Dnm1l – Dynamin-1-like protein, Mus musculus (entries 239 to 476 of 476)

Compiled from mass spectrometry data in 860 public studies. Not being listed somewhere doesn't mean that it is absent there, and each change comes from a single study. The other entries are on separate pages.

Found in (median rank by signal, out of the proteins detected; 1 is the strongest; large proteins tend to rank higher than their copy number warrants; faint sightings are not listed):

• T-cell blasts	#1100 of 4100 (1 study)
• aorta	#1100 of 4000 (4 studies, 690 to 1400)
• primary hepatocytes	#1200 of 4900 (2 studies, 1200 to 1300)
• hepatocytes	#1100 of 3900 (5 studies, 400 to 2700)
• cecal submucosal edema	#790 of 2100 (1 study)
• peritoneal mast cells	#1200 of 4700 (1 study)
• pelvis	#1400 of 6100 (1 study)
• astrocytes	#1500 of 6800 (2 studies)
• AML12 cells	#1100 of 4100 (3 studies, 1000 to 1700)
• T cells	#1400 of 6100 (3 studies, 880 to 1400)
• lung	#1300 of 5000 (19 studies, middle half 1000 to 1800)
• kidney medullary cells	#1200 of 4200 (1 study)
• pancreas	#1500 of 7000 (3 studies, 920 to 1800)
• CD8+ T cells	#1400 of 6500 (15 studies, middle half 1000 to 1600)
• cancer-associated fibroblasts	#1300 of 5500 (1 study)
• forearm bone	#1400 of 6400 (1 study)
• C2C12 myotubes	#1100 of 3700 (4 studies, 930 to 2200)
• large intestine	#1600 of 7300 (1 study)
• cultured microglia	#1500 of 7000 (1 study)
• small cell lung cancer cells	#1400 of 5700 (1 study)
• hepatoma cells	#1700 of 8600 (1 study)
• bone marrow monocytes	#1200 of 4100 (1 study)
• nucleus pulposus	#1200 of 4300 (1 study)
• aortic root	#940 of 2400 (1 study)
• type II pneumocytes	#770 of 1600 (1 study)
• orthotopic ovarian tumor	#590 of 930 (1 study)
• peritoneal exudate cells	#1300 of 4700 (1 study)
• lineage-negative bone marrow cells	#1200 of 4000 (1 study)
• lung tumor-derived cells	#840 of 1800 (1 study)
• gonadal white adipocytes	#1700 of 7600 (1 study)
• cochlea	#710 of 1300 (1 study)
• mammary tumor cells	#1000 of 2800 (2 studies, 480 to 1600)
• Hoxb8-derived macrophages	#1400 of 5100 (2 studies, 1400 to 1500)
• kidney (Mus musculus with Mouse kidney parvovirus)	#920 of 2100 (1 study)
• bone marrow	#1400 of 4400 (4 studies, 1100 to 2000)
• bone marrow inflammatory monocytes	#1700 of 6700 (1 study)
• Pfa1 embryonic fibroblasts	#910 of 1900 (1 study)
• 3T3-L1 adipocytes	#1100 of 3000 (1 study)
• sperm	#1400 of 4600 (2 studies)
• hematopoietic progenitor cells	#1700 of 6600 (1 study)
• intestinal epithelial cells	#1800 of 7300 (1 study)
• marginal zone B cells	#1500 of 4900 (1 study)
• pancreatic cancer cells	#1900 of 7100 (1 study)
• splenic marginal zone B cells	#1500 of 4900 (1 study)
• colon enterocytes	#860 of 1500 (1 study)
• BMA3.1A7 cells	#1700 of 5500 (1 study)
• saliva	#1200 of 2700 (1 study)
• dorsal root ganglion macrophages	#990 of 1900 (1 study)
• gonadal adipose tissue	#1800 of 6400 (1 study)
• cortical projection neurons	#870 of 1400 (1 study)
• microglia	#1700 of 5600 (10 studies, middle half 1600 to 2400)
• lung neutrophils	#1500 of 4000 (2 studies, 1400 to 1500)
• lung adenocarcinoma cells	#1700 of 5500 (1 study)
• J774A.1 cells	#1800 of 5900 (1 study)
• Hoxb8 progenitor cells	#1600 of 4800 (1 study)
• calvaria	#1600 of 4600 (1 study)
• peritoneal macrophages	#2000 of 6800 (1 study)
• tail tendon	#1200 of 2300 (1 study)
• kidney abscess (Mus musculus with Staphylococcus aureus)	#1100 of 2100 (1 study)
• bone marrow-derived dendritic cells	#1300 of 2900 (2 studies, 1200 to 1400)
• kidney cortex	#1000 of 1700 (2 studies, 930 to 1100)
• pre-B cells	#1400 of 3000 (2 studies, 1100 to 1600)
• colon absorptive progenitor cells	#1000 of 1600 (1 study)
• small intestine epithelium	#1600 of 4200 (2 studies, 1600 to 1700)
• skin	#1300 of 2600 (4 studies, 1300 to 1500)
• EpH4 cells	#1100 of 1800 (1 study)
• colon crypt stem cells	#1000 of 1600 (1 study)
• splenic red pulp macrophages	#2100 of 6400 (1 study)
• cerebrospinal fluid	#1100 of 1800 (1 study)
• activated T cells	#1200 of 2300 (1 study)
• liver-recruited macrophages	#1800 of 4600 (1 study)
• small intestine	#2100 of 6000 (2 studies, 2000 to 2100)
• glomerulus	#1800 of 4200 (5 studies, 800 to 1900)
• bone marrow-derived dendritic cells (Mus musculus with Murine coronavirus)	#1400 of 2600 (1 study)
• Paneth cells	#1900 of 4600 (1 study)
• neuroblastoma tumor	#2500 of 8200 (2 studies, 1300 to 3700)
• KPK cells	#1700 of 3700 (1 study)
• splenic CD4+ T cells	#1200 of 1700 (1 study)
• Paneth cells (Mus musculus with Salmonella enterica)	#2000 of 4600 (1 study)
• monocytic MDSCs	#1300 of 1900 (1 study)
• abscess interface (Mus musculus with Staphylococcus aureus)	#1400 of 2200 (1 study)
• MIN6 cells	#2300 of 5600 (2 studies, 790 to 3700)
• cortical GFP-negative cells	#1900 of 3900 (2 studies, 1400 to 2400)
• superior mesenteric artery	#1500 of 2400 (1 study)
• intestinal crypts	#1900 of 3800 (2 studies, 1300 to 2500)
• synovial fluid cells	#1800 of 3100 (1 study)
• Hoxb8-derived neutrophils	#2000 of 3900 (1 study)
• pancreatic cancer organoids	#2300 of 5100 (1 study)
• fetal liver HSPCs	#2100 of 3800 (1 study)
• hippocampal graft (Homo sapiens with Mus musculus)	#3100 of 7600 (1 study)
• prostate	#2000 of 3100 (2 studies)
• KP-1 cells	#2300 of 3600 (1 study)

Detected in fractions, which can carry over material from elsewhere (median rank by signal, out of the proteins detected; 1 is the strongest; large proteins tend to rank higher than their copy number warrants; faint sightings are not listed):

• hippocampus, FACS-sorted mossy fiber synaptosomes	#91 of 2400 (1 study)
• hippocampus, cytosol	#230 of 7800 (1 study)
• brain, synaptic vesicles	#150 of 3100 (1 study)
• gastrocnemius muscle, soluble fraction	#180 of 4300 (1 study)
• cerebral cortex, cytosol	#250 of 8200 (1 study)
• brain, synaptoneurosomes	#180 of 4300 (1 study)
• heart left ventricle, soluble fraction	#180 of 3800 (1 study)
• cerebral cortex, synaptoneurosomes	#300 of 5500 (2 studies, 190 to 420)
• cerebral cortex, synaptosomes	#340 of 6400 (2 studies, 240 to 440)
• striatum synaptosomes, synaptosomes	#220 of 2500 (1 study)
• brain, synaptosomes	#190 of 1800 (1 study)
• hippocampus, P2 membrane fraction	#250 of 2900 (1 study)
• hippocampus, plaque penumbra 2	#110 of 440 (1 study)
• primary myoblasts, cytoplasm	#320 of 3800 (1 study)
• hippocampus, synaptosomes	#330 of 3900 (6 studies, 97 to 810)
• brain, amyloid plaques	#130 of 610 (1 study)
• striatum, synaptosomes	#480 of 7800 (1 study)
• cerebellum, synaptic membranes	#320 of 3000 (1 study)
• brain, mitochondria	#330 of 2700 (2 studies)
• heart, membranes	#390 of 3800 (2 studies, 200 to 570)
• brain, extracellular vesicles	#300 of 2100 (3 studies, 89 to 610)
• synaptosomes	#330 of 2300 (2 studies)
• Melan-A cells, extracellular vesicles	#200 of 830 (1 study)
• hippocampus, soluble fraction	#270 of 1500 (1 study)
• inferior colliculus, synaptosome-enriched P2 fraction	#490 of 4700 (1 study)
• TKE2 cells, extracellular vesicles	#250 of 1200 (1 study)
• brain, membranes	#440 of 3700 (4 studies, 170 to 530)
• liver, post-nuclear supernatant	#440 of 3800 (1 study)
• skeletal muscle, cytosol	#290 of 1500 (1 study)
• liver, extracellular vesicles	#290 of 1400 (1 study)
• cortical neurons, axons	#270 of 1100 (1 study)
• triceps brachii muscle, soluble fraction	#210 of 720 (1 study)
• small intestinal epithelial cells, cytosol	#560 of 4900 (1 study)
• striatum, synaptic mitochondria	#270 of 1000 (1 study)
• heart, decellularized extracellular matrix	#430 of 2600 (1 study)
• forebrain, integral membranes	#380 of 1900 (1 study)
• cerebellar neurons, axons	#300 of 1100 (1 study)
• prefrontal cortex, synaptic membranes	#490 of 3100 (1 study)
• embryonic stem cells, cytosol	#510 of 3300 (1 study)
• mesothelial cells, cytosol	#600 of 4200 (1 study)
• embryonic fibroblasts, cytoplasm	#420 of 2000 (1 study)
• striatum, synaptic membranes	#510 of 2700 (2 studies, 440 to 570)
• intestinal organoids, mitochondria	#510 of 2700 (1 study)
• frontal cortex, synaptosomes	#550 of 3000 (1 study)
• hippocampus, synaptic membranes	#550 of 2900 (1 study)
• bone marrow, cytoplasm	#870 of 7300 (1 study)
• cerebral cortex, synaptic fraction	#420 of 1700 (1 study)
• pancreas, soluble fraction	#650 of 4000 (1 study)
• spinal cord, insoluble fraction	#640 of 3800 (1 study)
• cortical neurons, membranes	#470 of 1900 (1 study)
• retina photoreceptor segments, photoreceptor segments	#600 of 3000 (1 study)
• dermal microvascular endothelial cells, extracellular vesicles	#630 of 3300 (1 study)
• brain and spinal cord, myelin	#730 of 4400 (1 study)
• astrocytes, culture medium	#650 of 3400 (1 study)
• skeletal muscle, soluble fraction	#650 of 3100 (1 study)
• retina, membranes	#620 of 2600 (2 studies, 270 to 980)
• embryonic stem cells, nucleus	#800 of 4200 (1 study)
• kidney, nuclear extract	#1100 of 7200 (1 study)
• C2C12 cells, cytoplasm	#1100 of 6900 (1 study)
• lung, nuclear extract	#1100 of 7400 (1 study)
• liver, cytoplasm	#1100 of 6600 (1 study)
• epiblast stem cells, chromatin	#840 of 4000 (1 study)
• MH-S cells, extracellular vesicles	#880 of 4300 (1 study)
• cancer-associated fibroblasts, culture medium	#790 of 3400 (1 study)
• lung, extracellular vesicles	#840 of 3600 (1 study)
• iKras PDAC cells, OOPS organic phase	#740 of 2800 (1 study)
• liver, nuclear extract	#1200 of 6500 (1 study)
• liver, extracellular matrix	#790 of 2800 (1 study)
• retina outer nuclear layer, outer nuclear layer	#850 of 3200 (1 study)
• brown adipose tissue, mitochondria	#1100 of 4300 (1 study)
• stem cells, chromatin	#1100 of 4600 (1 study)
• bone marrow, membranes	#1500 of 8900 (1 study)
• hepatic stellate cells, cytosol	#940 of 3100 (1 study)
• brain endothelial cells, extracellular vesicles	#1200 of 4900 (1 study)
• mesothelial cells, membranes	#1400 of 6000 (1 study)
• embryonic fibroblasts, membranes	#1100 of 3700 (1 study)
• bone marrow neutrophils, neutrophil extracellular traps (Mus musculus with SFTS virus)	#1300 of 4200 (1 study)
• small intestinal epithelial cells, membranes	#1700 of 6400 (1 study)

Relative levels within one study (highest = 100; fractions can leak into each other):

• brain 100, liver 36, kidney 33
• thymus 100, spleen 61, lung 42, kidney 39
• 4-cell embryo 100, late 2-cell embryo 95, 8-cell embryo 94, morula 94, down to blastocyst 43
• cultured microglia 100, BV-2 cells 95, microglia 39
• brain 100, kidney 38, liver 37
• brain 100, heart 25, skeletal muscle 25, stomach 19, down to small intestine 11
• dorsal spinal cord 100, dorsal root ganglion 84, sciatic nerve 45, paw skin 26
• fractions of neural stem cells: cytosol 100, whole 85, nucleus 24
• fractions of 4T1 cells: large extracellular vesicles 100, 2800 g pellet 75, small extracellular vesicles 47, blebbisomes 46, down to motile vesicles 8

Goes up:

• 4 weeks vs 1 week of age [brain of C57BL/6J mice]: 1.5x (n=9)
• C. rodentium-attached vs non-attached cells, wild-type infection at 6 dpi [EpCAM+ colonic epithelial cells sorted from distal colon of C57BL/6 mice]: 1.6x (n=3)
• C. rodentium-attached vs non-attached cells, CRM12 infection at 6 dpi [EpCAM+ colonic epithelial cells sorted from distal colon of C57BL/6 mice]: 1.4x (n=3)
• day 3 vs day 0 of reprogramming, CYLD-deficient [mouse embryonic fibroblasts and early iPSC colonies during reprogramming with Yamanaka factors]: 2.2x (n=3)
• AML1-ETO-driven vs MLL-AF9-driven leukemia [leukemia stem cell-enriched GFP+Kit+ bone marrow cells from mice transplanted with LSK cells transduced with an oncogene]: 1.8x (n=4)
• Neisseria OMVs (50 µg/mL, 24 h) vs PBS [mouse macrophages in culture]: 1.5x (n=3)
• APP NL-G-F knock-in vs wild type, 12 months old [CD11b-positive microglia isolated from cerebrum of mice]: 1.5x (n=3)
• postnatal day 5 vs day 2 [oocytes isolated from mouse ovaries]: 1.5x (n=6)
• postnatal day 15 vs day 10 [oocytes isolated from mouse ovaries]: 1.5x (n=6)
• 24 h 2D culture of primary hepatocytes vs whole liver [primary hepatocytes isolated from liver of adult male C57BL/6NTac mice and 2D-cultured vs liver of adult male C57BL/6NTac mice]: 1.6x (n=8)
• cold (5 °C) vs thermoneutral (30 °C), 3 weeks [subcutaneous white adipose tissue of male C57BL/6J mice]: 1.5x (n=5)

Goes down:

• blastocyst vs full-grown oocyte [blastocysts from C57BL/6J female x PWK/PhJ male mice, cultured in vitro from 8-cell embryos vs full-grown oocytes of C57BL/6J female mice]: 3x (n=2)
• 5 days after Trypanosoma brucei brucei infection vs before infection, in control Black mice [blood plasma of C57BL/6 (Black) mice]: 6.9x (n=4)
• neonatal vs normal-hearing adult [cochleae of male BALB/c mice vs cochleae of adult male BALB/c mice]: 2.7x (n=3)
• CRM12 C. rodentium-attached cells (6 dpi) vs uninfected [EpCAM+ colonic epithelial cells sorted from distal colon of C57BL/6 mice]: 1.4x (n=3)
• CYLD-deficient vs wild-type, day 4 of reprogramming [mouse embryonic fibroblasts and early iPSC colonies during reprogramming with Yamanaka factors]: 1.7x (n=3)
• 72 h vs 0 h [mouse embryonic stem cell-derived gastruloids]: 1.6x (n=3)
• 96 h vs 0 h [mouse embryonic stem cell-derived gastruloids]: 1.7x (n=3)
• 120 h vs 0 h [mouse embryonic stem cell-derived gastruloids]: 1.7x (n=3)
• Ssbp1 knockout vs control [ultrapure mitochondria isolated from hearts of 17-week-old mice]: 1.9x (n=5)
• Rbm20 P635L knock-in vs wild type [NP-40 soluble fraction of left ventricles of 14-17 week old mice]: 1.5x (n=6)
• valinomycin with oleic acid vs valinomycin alone [mouse NIH-3T3 fibroblasts]: 4x (n=3)
• Pkp2 conditional knockout vs control [right ventricle of mice]: 1.4x (n=5)

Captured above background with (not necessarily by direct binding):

• Advillin-Cre TurboID vs Cre-negative control, both given biotin water [streptavidin pull-downs from plantar paw skin of adult mice fed biotin water]: 3.7x (n=9)

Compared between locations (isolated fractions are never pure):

• MoVes vs small EVs [extracellular vesicles from mouse 4T1 breast cancer cells]: 5x lower (n=3)
• MoVes vs large EVs [extracellular vesicles from mouse 4T1 breast cancer cells]: 14x lower (n=3)
• brain capillary fraction vs whole brain lysate [Mus musculus]: 3.9x lower (n=4)
• isolated brain endothelial cells vs full brain tissue [Mus musculus]: 5x lower (n=4)
• cerebellum vs hippocampus, males [Mus musculus synaptic membranes]: 1.6x higher (n=4)
• GFP-positive interneurons vs GFP-negative cells, both sham [Mus musculus]: 3.3x higher (n=6)
• kidney vs brain [Mus musculus]: 3x lower (n=2)
• kidney vs brain [Mus musculus]: 2.6x lower (n=2)
• liver vs brain [Mus musculus]: 2.8x lower (n=2)
• nucleus vs whole cell input [mouse neural stem cells]: 3.5x lower (n=4)
• nucleus vs cytosol [mouse neural stem cells]: 4.2x lower (n=4)
• outer nuclear layer vs photoreceptor segments, in control mice [Mus musculus]: 1.8x lower (n=6)
• right atrium vs right ventricle [heart tissue of mice]: 1.5x lower (n=3)
• epithelial cell-enriched fraction vs whole jejunum tissue [Mus musculus]: 1.5x lower (n=9)
• TIS vs parental cell lysate [Mus musculus T-cell blasts]: 9.6x lower (n=3)
• exosomes vs parental cell lysate [Mus musculus T-cell blasts]: 34x lower (n=3)
• TIS vs parental cell lysate [Mus musculus T-cell blasts]: 16x lower (n=3)
• exosomes vs parental cell lysate [Mus musculus T-cell blasts]: 3.5x lower (n=3)
• tendon vs muscle-tendon junction [soleus muscle of mice, dissected into parts]: 1.8x lower (n=4)

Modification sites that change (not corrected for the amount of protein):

• S275 phosphorylation (Q8K1M6): HBSS starvation (1 h) vs fed DMEM, in ULK1-re-expressing cells [ULK1/ULK2 double knockout mouse embryonic fibroblasts]: 1.9x lower (n=5)
• S529 phosphorylation (Q8K1M6): BCNU and auranofin (2 h) vs untreated, both stimulated with insulin [3T3-L1 adipocytes differentiated in culture from fibroblasts]: 1.9x lower (n=4)
• S529 phosphorylation (Q8K1M6): long-acting glucagon analogue vs vehicle, chow diet [liver of mice]: 1.6x lower (n=4)
• S529 phosphorylation (Q8K1M6): long-acting glucagon analogue vs vehicle, wild type on high-fat diet [liver of mice]: 2.8x lower (n=4)
• S529 phosphorylation (Q8K1M6): day 3 vs day 1 after plating, wild-type Erk1 [mouse NIH3T3 cell clones stably expressing human Erk1]: 3x higher (n=3)
• S529 phosphorylation (Q8K1M6): BVD-523 vs no inhibitor, Erk1 R84S, day 3 [mouse NIH3T3 cell clones stably expressing human Erk1]: 3.7x lower (n=3)
• S616 phosphorylation (Q8K1M6): insulin stimulation vs no insulin, both untreated [3T3-L1 adipocytes differentiated in culture from fibroblasts]: 2.9x higher (n=4)
• S616 phosphorylation (Q8K1M6): JAK2 V617F vs wild-type JAK2, both untreated [mouse Ba/F3 pro-B cells expressing JAK2]: 2.4x lower (n=4)
• S616 phosphorylation (Q8K1M6): Ybx1 shRNA knockdown vs non-targeting shRNA [mouse Ba/F3 pro-B cells expressing JAK2 V617F]: 2.7x lower (n=4)
• S616 phosphorylation (Q8K1M6): quizartinib (24 h) vs untreated [mouse Ba/F3 cells expressing FLT3-ITD with the insertion in the juxtamembrane domain]: 1.6x lower (n=4)
• S616 phosphorylation (Q8K1M6): P301S (PS19) tauopathy model vs wild type [brain (anterior left hemisphere) of mice]: 2.1x higher (n=4)
• S616 phosphorylation (Q8K1M6): high KCl (56 mM, 5 min) vs low KCl (5.6 mM, 5 min) [cultured hippocampal neurons from mouse embryos (DIV21)]: 1.6x lower (n=4)
• S616 phosphorylation (Q8K1M6): 32 °C vs 37 °C, both in 350 mOsm/l medium [quiescent primary lung fibroblasts from mice, grown to confluence in culture]: 1.4x lower (n=2)
• S616 phosphorylation (Q8K1M6): day 3 vs day 1 after plating, wild-type Erk1 [mouse NIH3T3 cell clones stably expressing human Erk1]: 2.4x lower (n=3)
• S616 phosphorylation (Q8K1M6): day 3 vs day 1 after plating, Erk1 R84H [mouse NIH3T3 cell clones stably expressing human Erk1]: 2.6x lower (n=3)